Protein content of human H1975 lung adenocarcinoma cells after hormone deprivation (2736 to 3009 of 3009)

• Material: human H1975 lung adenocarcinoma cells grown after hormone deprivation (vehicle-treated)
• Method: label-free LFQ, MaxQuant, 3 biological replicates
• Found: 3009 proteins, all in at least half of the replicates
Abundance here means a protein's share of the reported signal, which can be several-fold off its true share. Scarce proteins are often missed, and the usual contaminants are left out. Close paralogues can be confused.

rank,gene,accession,protein name,amount (ppm),seen in
2736,PIGS,Q96S52,GPI-anchor transamidase component PIGS,31,3/3
2737,UBXN6,Q9BZV1,UBX domain-containing protein 6,30,2/3
2738,ARFGAP2,Q8N6H7,ADP-ribosylation factor GTPase-activating protein 2,30,3/3
2739,PPP2R5D,Q14738,Serine/threonine-protein phosphatase 2A 56 kDa regulatory subunit delta isoform,30,3/3
2740,PPFIBP1,Q86W92,Liprin-beta-1,30,2/3
2741,IFIT1,P09914,Antiviral innate immune response effector IFIT1,30,3/3
2742,RPAP3,Q9H6T3,RNA polymerase II-associated protein 3,30,3/3
2743,TUBGCP2,Q9BSJ2,Gamma-tubulin complex component 2,30,3/3
2744,ARFGAP1,Q8N6T3,ADP-ribosylation factor GTPase-activating protein 1,30,2/3
2745,DUSP3,P51452,Dual specificity protein phosphatase 3,30,2/3
2746,SLX9,Q9NSI2,Ribosome biogenesis protein SLX9 homolog,30,3/3
2747,PPP1R12C,Q9BZL4,Protein phosphatase 1 regulatory subunit 12C,30,2/3
2748,PUDP,Q08623,Pseudouridine-5'-phosphatase,30,3/3
2749,ZMPSTE24,O75844,CAAX prenyl protease 1 homolog,29,2/3
2750,NUDT2,P50583,Bis(5'-nucleosyl)-tetraphosphatase [asymmetrical],29,3/3
2751,DCTN4,Q9UJW0,Dynactin subunit 4,29,3/3
2752,PPM1F,P49593,Protein phosphatase 1F,29,3/3
2753,URB1,O60287,Nucleolar pre-ribosomal-associated protein 1,29,3/3
2754,TBC1D23,Q9NUY8,TBC1 domain family member 23,29,2/3
2755,ACOT8,O14734,Acyl-coenzyme A thioesterase 8,29,3/3
2756,POLR2J/POLR2J2/POLR2J3,P52435,DNA-directed RNA polymerase II subunit RPB11-a,29,2/3
2757,ARMC10,Q8N2F6,Armadillo repeat-containing protein 10,29,3/3
2758,ZNF638,Q14966,Zinc finger protein 638,29,3/3
2759,ARMC6,Q6NXE6,Armadillo repeat-containing protein 6,29,2/3
2760,YES1,P07947,Tyrosine-protein kinase Yes,29,2/3
2761,DPH5,Q9H2P9,Diphthine methyl ester synthase,29,3/3
2762,KCTD5,Q9NXV2,BTB/POZ domain-containing protein KCTD5,29,2/3
2763,BAZ1A,Q9NRL2,Bromodomain adjacent to zinc finger domain protein 1A,29,3/3
2764,EEFSEC,P57772,Selenocysteine-specific elongation factor,28,2/3
2765,NAPG,Q99747,Gamma-soluble NSF attachment protein,28,2/3
2766,GINS4,Q9BRT9,DNA replication complex GINS protein SLD5,28,2/3
2767,THOC5,Q13769,THO complex subunit 5,28,2/3
2768,PTGR2,Q8N8N7,Prostaglandin reductase 2,28,3/3
2769,EXOC4,Q96A65,Exocyst complex component 4,28,2/3
2770,P3H1,Q32P28,Prolyl 3-hydroxylase 1,28,3/3
2771,ZMYND8,Q9ULU4,MYND-type zinc finger-containing chromatin reader ZMYND8,28,2/3
2772,PPIC,P45877,Peptidyl-prolyl cis-trans isomerase C,28,3/3
2773,GNAQ,P50148,Guanine nucleotide-binding protein G(q) subunit alpha,28,3/3
2774,NSL1,Q96IY1,Kinetochore-associated protein NSL1 homolog,28,2/3
2775,ALAD,P13716,Delta-aminolevulinic acid dehydratase,28,3/3
2776,IRGQ,Q8WZA9,Immunity-related GTPase family Q protein,28,3/3
2777,TBC1D5,Q92609,TBC1 domain family member 5,28,2/3
2778,TMEM126A,Q9H061,Transmembrane protein 126A,28,3/3
2779,ATAD1,Q8NBU5,Outer mitochondrial transmembrane helix translocase,28,3/3
2780,DNTTIP1,Q9H147,Deoxynucleotidyltransferase terminal-interacting protein 1,28,3/3
2781,PLEK2,Q9NYT0,Pleckstrin-2,27,3/3
2782,STAM2,O75886,Signal transducing adapter molecule 2,27,2/3
2783,DERA,Q9Y315,Deoxyribose-phosphate aldolase,27,2/3
2784,FAM83H,Q6ZRV2,Protein FAM83H,27,3/3
2785,LCP1,P13796,Plastin-2,27,3/3
2786,UBE2G1,P62253,Ubiquitin-conjugating enzyme E2 G1,27,2/3
2787,FNTA,P49354,Protein farnesyltransferase/geranylgeranyltransferase type-1 subunit alpha,27,3/3
2788,ECD,O95905,Protein ecdysoneless homolog,27,3/3
2789,STXBP3,O00186,Syntaxin-binding protein 3,27,3/3
2790,DIMT1,Q9UNQ2,Dimethyladenosine transferase,27,2/3
2791,SPAG7,O75391,Sperm-associated antigen 7,27,2/3
2792,HIGD1A/HIGD1C,Q9Y241,"HIG1 domain family member 1A, mitochondrial",27,2/3
2793,MAP2K3,P46734,Dual specificity mitogen-activated protein kinase kinase 3,27,3/3
2794,PEX19,P40855,Peroxisomal biogenesis factor 19,27,2/3
2795,SELENBP1,Q13228,Methanethiol oxidase,27,2/3
2796,P3H2,Q8IVL5,Prolyl 3-hydroxylase 2,27,2/3
2797,AFAP1L2,Q8N4X5,Actin filament-associated protein 1-like 2,26,2/3
2798,RETSAT,Q6NUM9,"All-trans-retinol 13,14-reductase",26,3/3
2799,CENPF,P49454,Centromere protein F,26,2/3
2800,PPP4R1,Q8TF05,Serine/threonine-protein phosphatase 4 regulatory subunit 1,26,3/3
2801,NIPBL,Q6KC79,Nipped-B-like protein,26,3/3
2802,CWF19L1,Q69YN2,CWF19-like protein 1,26,2/3
2803,PPP4R3B,Q5MIZ7,Serine/threonine-protein phosphatase 4 regulatory subunit 3B,26,3/3
2804,GSK3B,P49841,Glycogen synthase kinase-3 beta,26,2/3
2805,SVIL,O95425,Supervillin,26,2/3
2806,LARP7,Q4G0J3,La-related protein 7,26,2/3
2807,DHX29,Q7Z478,ATP-dependent RNA helicase DHX29,25,3/3
2808,DCP1A,Q9NPI6,mRNA-decapping enzyme 1A,25,2/3
2809,PAF1,Q8N7H5,RNA polymerase II-associated factor 1 homolog,25,2/3
2810,SCARB1,Q8WTV0,Scavenger receptor class B member 1,25,2/3
2811,ME1,P48163,NADP-dependent malic enzyme,25,3/3
2812,PSME4,Q14997,Proteasome activator complex subunit 4,25,3/3
2813,SLC25A12,O75746,"Electrogenic aspartate/glutamate antiporter SLC25A12, mitochondrial",25,2/3
2814,PLEKHA5,Q9HAU0,Pleckstrin homology domain-containing family A member 5,25,3/3
2815,IMP3,Q9NV31,U3 small nucleolar ribonucleoprotein protein IMP3,25,2/3
2816,MAN2B1,O00754,Lysosomal alpha-mannosidase,25,3/3
2817,GLTP,Q9NZD2,Glycolipid transfer protein,25,2/3
2818,GM2A,P17900,Ganglioside GM2 activator,25,2/3
2819,HECTD1,Q9ULT8,E3 ubiquitin-protein ligase HECTD1,25,2/3
2820,RIOX1,Q9H6W3,Ribosomal oxygenase 1,25,2/3
2821,YIPF4,Q9BSR8,Protein YIPF4,25,2/3
2822,SNX18,Q96RF0,Sorting nexin-18,25,2/3
2823,ZC3H7B,Q9UGR2,Zinc finger CCCH domain-containing protein 7B,25,3/3
2824,GALNT7,Q86SF2,N-acetylgalactosaminyltransferase 7,25,2/3
2825,LSM1,O15116,U6 snRNA-associated Sm-like protein LSm1,25,2/3
2826,CYB5R1,Q9UHQ9,NADH-cytochrome b5 reductase 1,25,3/3
2827,TIA1,P31483,Cytotoxic granule associated RNA binding protein TIA1,25,2/3
2828,RAI14,Q9P0K7,Ankycorbin,25,2/3
2829,RBM47,A0AV96,RNA-binding protein 47,25,3/3
2830,DCAF7,P61962,DDB1- and CUL4-associated factor 7,24,2/3
2831,STAG2,Q8N3U4,Cohesin subunit SA-2,24,3/3
2832,RAB43,Q86YS6,Ras-related protein Rab-43,24,3/3
2833,WDR33,Q9C0J8,pre-mRNA 3' end processing protein WDR33,24,2/3
2834,ESRP1,Q6NXG1,Epithelial splicing regulatory protein 1,24,2/3
2835,RASA1,P20936,Ras GTPase-activating protein 1,24,2/3
2836,LARS2,Q15031,"Leucine--tRNA ligase, mitochondrial",24,3/3
2837,SH3GLB2,Q9NR46,Endophilin-B2,24,2/3
2838,VIRMA,Q69YN4,Protein virilizer homolog,24,3/3
2839,RCL1,Q9Y2P8,RNA 3'-terminal phosphate cyclase-like protein,24,2/3
2840,ATPAF1,Q5TC12,ATP synthase mitochondrial F1 complex assembly factor 1,24,2/3
2841,LIG1,P18858,DNA ligase 1,24,3/3
2842,SGPL1,O95470,Sphingosine-1-phosphate lyase 1,24,2/3
2843,LAMC1,P11047,Laminin subunit gamma-1,24,3/3
2844,ACP6,Q9NPH0,Lysophosphatidic acid phosphatase type 6,24,2/3
2845,STEAP3,Q658P3,Metalloreductase STEAP3,24,2/3
2846,MCAT,Q8IVS2,"Malonyl-CoA-acyl carrier protein transacylase, mitochondrial",24,2/3
2847,LARP4B,Q92615,La-related protein 4B,24,3/3
2848,ABLIM1,O14639,Actin-binding LIM protein 1,24,2/3
2849,CAP2,P40123,Adenylyl cyclase-associated protein 2,24,2/3
2850,NRDC,O43847,Nardilysin,23,3/3
2851,ZNHIT2,Q9UHR6,Zinc finger HIT domain-containing protein 2,23,2/3
2852,VCAN,P13611,Versican core protein,23,2/3
2853,MLH1,P40692,DNA mismatch repair protein Mlh1,23,2/3
2854,TAF6,P49848,Transcription initiation factor TFIID subunit 6,23,3/3
2855,COX15,Q7KZN9,Heme A synthase COX15,23,2/3
2856,TTI1,O43156,TELO2-interacting protein 1 homolog,23,3/3
2857,PPP6C,O00743,Serine/threonine-protein phosphatase 6 catalytic subunit,23,2/3
2858,SSH3,Q8TE77,Protein phosphatase Slingshot homolog 3,23,2/3
2859,CYP51A1,Q16850,Lanosterol 14-alpha demethylase,23,3/3
2860,UBE3C,Q15386,Ubiquitin-protein ligase E3C,23,3/3
2861,PYURF,Q96I23,"Protein preY, mitochondrial",23,3/3
2862,EMC8,O43402,ER membrane protein complex subunit 8,23,2/3
2863,MICALL2,Q8IY33,MICAL-like protein 2,22,2/3
2864,PCF11,O94913,Pre-mRNA cleavage complex 2 protein Pcf11,22,2/3
2865,FANCI,Q9NVI1,Fanconi anemia group I protein,22,3/3
2866,KCMF1,Q9P0J7,E3 ubiquitin-protein ligase KCMF1,22,3/3
2867,BCL10,O95999,B-cell lymphoma/leukemia 10,22,2/3
2868,NEXN,Q0ZGT2,Nexilin,22,2/3
2869,FDFT1,P37268,Squalene synthase,22,2/3
2870,EMC3,Q9P0I2,ER membrane protein complex subunit 3,22,2/3
2871,POLA2,Q14181,DNA polymerase alpha subunit B,22,3/3
2872,MAIP1,Q8WWC4,"m-AAA protease-interacting protein 1, mitochondrial",22,2/3
2873,KDM2A,Q9Y2K7,Lysine-specific demethylase 2A,22,2/3
2874,EPB41L3,Q9Y2J2,Band 4.1-like protein 3,22,2/3
2875,DHPS,P49366,Deoxyhypusine synthase,22,3/3
2876,CDK9,P50750,Cyclin-dependent kinase 9,22,2/3
2877,HMCES,Q96FZ2,Abasic site processing protein HMCES,22,2/3
2878,SDSL,Q96GA7,Serine dehydratase-like,22,2/3
2879,ARHGEF1,Q92888,Rho guanine nucleotide exchange factor 1,21,2/3
2880,SRPK2,P78362,SRSF protein kinase 2,21,2/3
2881,PDF,Q9HBH1,"Peptide deformylase, mitochondrial",21,2/3
2882,PLIN2,Q99541,Perilipin-2,21,2/3
2883,TELO2,Q9Y4R8,Telomere length regulation protein TEL2 homolog,21,3/3
2884,AIDA,Q96BJ3,"Axin interactor, dorsalization-associated protein",21,2/3
2885,KIAA2013,Q8IYS2,Uncharacterized protein KIAA2013,21,2/3
2886,AKAP1,Q92667,"A-kinase anchor protein 1, mitochondrial",21,2/3
2887,NIT1,Q86X76,Deaminated glutathione amidase,21,2/3
2888,MTFR1,Q15390,Mitochondrial fission regulator 1,21,2/3
2889,CIAO1,O76071,Probable cytosolic iron-sulfur protein assembly protein CIAO1,21,2/3
2890,CHMP7,Q8WUX9,Charged multivesicular body protein 7,21,3/3
2891,GFM2,Q969S9,"Ribosome-releasing factor 2, mitochondrial",21,3/3
2892,SLC39A14,Q15043,Metal cation symporter ZIP14,21,2/3
2893,PPWD1,Q96BP3,Peptidylprolyl isomerase domain and WD repeat-containing protein 1,21,2/3
2894,GATB,O75879,"Glutamyl-tRNA(Gln) amidotransferase subunit B, mitochondrial",21,3/3
2895,XAB2,Q9HCS7,Pre-mRNA-splicing factor SYF1,21,2/3
2896,ASB9,Q96DX5,Ankyrin repeat and SOCS box protein 9,20,2/3
2897,MYLK,Q15746,"Myosin light chain kinase, smooth muscle",20,2/3
2898,MRPL55,Q7Z7F7,Large ribosomal subunit protein mL55,20,2/3
2899,VPS51,Q9UID3,Vacuolar protein sorting-associated protein 51 homolog,20,3/3
2900,LTN1,O94822,E3 ubiquitin-protein ligase listerin,20,3/3
2901,SH2D4A,Q9H788,SH2 domain-containing protein 4A,20,2/3
2902,RELCH,Q9P260,RAB11-binding protein RELCH,20,3/3
2903,STX16,O14662,Syntaxin-16,20,2/3
2904,NCS1,P62166,Neuronal calcium sensor 1,20,2/3
2905,FLOT2,Q14254,Flotillin-2,20,2/3
2906,SMTN,P53814,Smoothelin,20,2/3
2907,PRIM2,P49643,DNA primase large subunit,20,3/3
2908,PTRH1,Q86Y79,Peptidyl-tRNA hydrolase,20,2/3
2909,TTC27,Q6P3X3,Tetratricopeptide repeat protein 27,19,2/3
2910,ACOX1,Q15067,Peroxisomal acyl-coenzyme A oxidase 1,19,2/3
2911,KIF11,P52732,Kinesin-like protein KIF11,19,2/3
2912,TRMT1L,Q7Z2T5,tRNA (guanine(27)-N(2))-dimethyltransferase,19,2/3
2913,HBS1L,Q9Y450,HBS1-like protein,19,2/3
2914,ACSF3,Q4G176,"Malonate--CoA ligase ACSF3, mitochondrial",19,2/3
2915,QRICH1,Q2TAL8,Transcriptional regulator QRICH1,19,2/3
2916,MPV17,P39210,Mitochondrial inner membrane protein Mpv17,19,2/3
2917,DBT,P11182,"Lipoamide acyltransferase component of branched-chain alpha-keto acid dehydrogenase complex, mitochondrial",19,3/3
2918,AKAP12,Q02952,A-kinase anchor protein 12,19,2/3
2919,ANKRD28,O15084,Serine/threonine-protein phosphatase 6 regulatory ankyrin repeat subunit A,19,2/3
2920,MTOR,P42345,Serine/threonine-protein kinase mTOR,19,2/3
2921,DHX32,Q7L7V1,Putative pre-mRNA-splicing factor ATP-dependent RNA helicase DHX32,19,2/3
2922,RNF25,Q96BH1,E3 ubiquitin-protein ligase RNF25,19,2/3
2923,COL6A1,P12109,Collagen alpha-1(VI) chain,19,2/3
2924,ELP3,Q9H9T3,Elongator complex protein 3,19,2/3
2925,PPOX,P50336,Protoporphyrinogen oxidase,18,2/3
2926,TAF9,Q16594,Transcription initiation factor TFIID subunit 9,18,2/3
2927,URB2,Q14146,Unhealthy ribosome biogenesis protein 2 homolog,18,2/3
2928,SFT2D3,Q587I9,Vesicle transport protein SFT2C,18,2/3
2929,LYPLAL1,Q5VWZ2,Lysophospholipase-like protein 1,18,2/3
2930,MED24,O75448,Mediator of RNA polymerase II transcription subunit 24,18,3/3
2931,THOC6,Q86W42,THO complex subunit 6,18,2/3
2932,OGFOD2,Q6N063,2-oxoglutarate and iron-dependent oxygenase domain-containing protein 2,18,2/3
2933,CDK5,Q00535,Cyclin-dependent kinase 5,18,2/3
2934,ZMYM3,Q14202,Zinc finger MYM-type protein 3,18,3/3
2935,NOL10,Q9BSC4,Nucleolar protein 10,18,3/3
2936,MPHOSPH8,Q99549,M-phase phosphoprotein 8,18,2/3
2937,TLE3,Q04726,Transducin-like enhancer protein 3,18,2/3
2938,RPP40,O75818,Ribonuclease P protein subunit p40,17,2/3
2939,INTS9,Q9NV88,Integrator complex subunit 9,17,3/3
2940,MED8,Q96G25,Mediator of RNA polymerase II transcription subunit 8,17,2/3
2941,POLR3A,O14802,DNA-directed RNA polymerase III subunit RPC1,17,3/3
2942,VAV2,P52735,Guanine nucleotide exchange factor VAV2,17,2/3
2943,AP1M2,Q9Y6Q5,AP-1 complex subunit mu-2,17,2/3
2944,DCUN1D5,Q9BTE7,DCN1-like protein 5,17,2/3
2945,GGA2,Q9UJY4,ADP-ribosylation factor-binding protein GGA2,17,3/3
2946,SPC25,Q9HBM1,Kinetochore protein Spc25,17,2/3
2947,VMA22,Q96NT0,Vacuolar ATPase assembly protein VMA22,17,2/3
2948,MAP7D1,Q3KQU3,MAP7 domain-containing protein 1,17,2/3
2949,NT5DC2,Q9H857,5'-nucleotidase domain-containing protein 2,17,2/3
2950,DDX54,Q8TDD1,ATP-dependent RNA helicase DDX54,17,2/3
2951,ERAP1,Q9NZ08,Endoplasmic reticulum aminopeptidase 1,17,3/3
2952,GNPAT,O15228,Dihydroxyacetone phosphate acyltransferase,16,2/3
2953,USP19,O94966,Ubiquitin carboxyl-terminal hydrolase 19,16,2/3
2954,ABCC1,P33527,Multidrug resistance-associated protein 1,16,3/3
2955,PRIM1,P49642,DNA primase small subunit,16,2/3
2956,BCR,P11274,Breakpoint cluster region protein,16,2/3
2957,RINT1,Q6NUQ1,RAD50-interacting protein 1,16,2/3
2958,CRCP,O75575,DNA-directed RNA polymerase III subunit RPC9,16,2/3
2959,TIGAR,Q9NQ88,"Fructose-2,6-bisphosphatase TIGAR",15,2/3
2960,SMARCAD1,Q9H4L7,SWI/SNF-related matrix-associated actin-dependent regulator of chromatin subfamily A containing DEAD/H box 1,15,2/3
2961,ERMP1,Q7Z2K6,Endoplasmic reticulum metallopeptidase 1,15,2/3
2962,KIDINS220,Q9ULH0,Kinase D-interacting substrate of 220 kDa,15,2/3
2963,PIGT,Q969N2,GPI-anchor transamidase component PIGT,15,2/3
2964,BLOC1S6,Q9UL45,Biogenesis of lysosome-related organelles complex 1 subunit 6,15,2/3
2965,PATJ,Q8NI35,InaD-like protein,14,2/3
2966,EPHB4,P54760,Ephrin type-B receptor 4,14,2/3
2967,BCKDHB,P21953,"2-oxoisovalerate dehydrogenase subunit beta, mitochondrial",14,3/3
2968,MED21,Q13503,Mediator of RNA polymerase II transcription subunit 21,14,2/3
2969,DRG2,P55039,Developmentally-regulated GTP-binding protein 2,14,2/3
2970,CLASP1,Q7Z460,CLIP-associating protein 1,14,2/3
2971,WASHC5,Q12768,WASH complex subunit 5,14,2/3
2972,DHX8,Q14562,ATP-dependent RNA helicase DHX8,14,3/3
2973,TSEN34,Q9BSV6,tRNA-splicing endonuclease subunit Sen34,14,2/3
2974,CCNH,P51946,Cyclin-H,14,2/3
2975,TBCD,Q9BTW9,Tubulin-specific chaperone D,14,2/3
2976,NOC3L,Q8WTT2,Nucleolar complex protein 3 homolog,14,2/3
2977,CTNNAL1,Q9UBT7,Alpha-catulin,13,2/3
2978,ATAD2,Q6PL18,ATPase family AAA domain-containing protein 2,13,2/3
2979,ADA,P00813,Adenosine deaminase,13,3/3
2980,COMMD1,Q8N668,COMM domain-containing protein 1,13,2/3
2981,TMTC3,Q6ZXV5,Protein O-mannosyl-transferase TMTC3,13,2/3
2982,ORC3,Q9UBD5,Origin recognition complex subunit 3,13,2/3
2983,EXOG,Q9Y2C4,"Nuclease EXOG, mitochondrial",13,2/3
2984,NT5C,Q8TCD5,"5'(3')-deoxyribonucleotidase, cytosolic type",13,2/3
2985,LRSAM1,Q6UWE0,E3 ubiquitin-protein ligase LRSAM1,12,3/3
2986,GTPBP1,O00178,GTP-binding protein 1,12,2/3
2987,SRGAP1,Q7Z6B7,SLIT-ROBO Rho GTPase-activating protein 1,12,2/3
2988,POLR1B,Q9H9Y6,DNA-directed RNA polymerase I subunit RPA2,12,2/3
2989,AARS2,Q5JTZ9,"Alanine--tRNA ligase, mitochondrial",12,2/3
2990,HEATR5B,Q9P2D3,HEAT repeat-containing protein 5B,12,2/3
2991,ATR,Q13535,Serine/threonine-protein kinase ATR,11,2/3
2992,INTS2,Q9H0H0,Integrator complex subunit 2,10,2/3
2993,ARAF,P10398,Serine/threonine-protein kinase A-Raf,10,2/3
2994,DIS3,Q9Y2L1,Exosome complex exonuclease RRP44,10,2/3
2995,ARFGEF2,Q9Y6D5,Brefeldin A-inhibited guanine nucleotide-exchange protein 2,10,2/3
2996,STAT5B/STAT5A,P51692,Signal transducer and activator of transcription 5B,9.7,2/3
2997,ATPAF2,Q8N5M1,ATP synthase mitochondrial F1 complex assembly factor 2,9.6,2/3
2998,AHCTF1,Q8WYP5,Protein ELYS,9.4,3/3
2999,ARMC8,Q8IUR7,Armadillo repeat-containing protein 8,8.7,2/3
3000,KANK2,Q63ZY3,KN motif and ankyrin repeat domain-containing protein 2,8.3,2/3
3001,NNT,Q13423,"NAD(P) transhydrogenase, mitochondrial",7.9,2/3
3002,CMIP,Q8IY22,C-Maf-inducing protein,7.8,2/3
3003,HDAC6,Q9UBN7,Protein deacetylase HDAC6,6.3,2/3
3004,DNMBP,Q6XZF7,Dynamin-binding protein,5.6,2/3
3005,THTPA,Q9BU02,Thiamine-triphosphatase,5.1,2/3
3006,SMG7,Q92540,Nonsense-mediated mRNA decay factor SMG7,4.9,2/3
3007,PODXL2,Q9NZ53,Podocalyxin-like protein 2,4.9,2/3
3008,RAD9A,Q99638,Cell cycle checkpoint control protein RAD9A,4,2/3
3009,UBE4B,O95155,Ubiquitin conjugation factor E4 B,3.2,2/3